5-Aminovaleric acid betaine

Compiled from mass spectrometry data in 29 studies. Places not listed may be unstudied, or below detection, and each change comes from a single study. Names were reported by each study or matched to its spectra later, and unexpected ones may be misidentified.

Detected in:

- blood plasma (Homo sapiens)	10 studies
- skeletal muscle (Bos taurus)	2 studies
- blood serum (Homo sapiens)	2 studies
- urine (Homo sapiens)	2 studies
- blood serum (Mus musculus)	2 studies
- right ventricle (Rattus norvegicus)	2 studies
- MDCK cells (Canis lupus familiaris)	1 study
- cultured cells (Eggerthella lenta)	1 study
- cultured cells (Fusobacterium nucleatum)	1 study
- PLC cells (Homo sapiens)	1 study
- blood serum (Homo sapiens with Plasmodium falciparum)	1 study
- fallopian tube epithelial cells (Homo sapiens)	1 study
- ovarian cancer cells (Homo sapiens)	1 study
- cerebrospinal fluid (Homo sapiens)	1 study
- blood plasma (Mus musculus)	1 study
- feces (Mus musculus)	1 study
- cultured kidney cells (Mus musculus)	1 study
- heart (Mus musculus)	1 study
- colon contents (Mus musculus)	1 study
- bronchoalveolar lavage fluid (Mus musculus)	1 study
- gastrocnemius muscle (Mus musculus)	1 study
- rumen fluid (Ovis aries)	1 study
- blood plasma (Rattus norvegicus)	1 study
- feces (microbial community with Homo sapiens)	1 study

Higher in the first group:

- serum of male C57BL/6 STAM-model mice at 7 weeks of age | STZ plus high-fat diet (STAM) vs control at 7 weeks of age | 1.6x (n=5)
- stool of people with primary Clostridioides difficile infection | week 2 vs week 1 after diagnosis | 2.3x (n=46)
- stool of people with primary Clostridioides difficile infection | week 4 vs week 1 after diagnosis | 3.4x (n=36)
- right ventricular free wall of adult male rats | SC144 vs vehicle, both in monocrotaline rats | 1.8x (n=10)

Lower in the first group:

- serum of adult humans with gallstone disease vs serum of adult humans | gallstone disease with Liver-Gallbladder Damp-Heat syndrome vs healthy | 1.5x (n=28)
- heart tissue of mice | SLU-PP-915 vs vehicle, both after transverse aortic constriction | 2.6x (n=5)
- cooked pectoralis profundus muscle of Black Angus cattle | pasture-finished vs grain-finished | 2.4x (n=18)
- urine of healthy omnivorous adult women | 4-day vegetarian diet vs habitual omnivorous diet | 1.8x (n=35)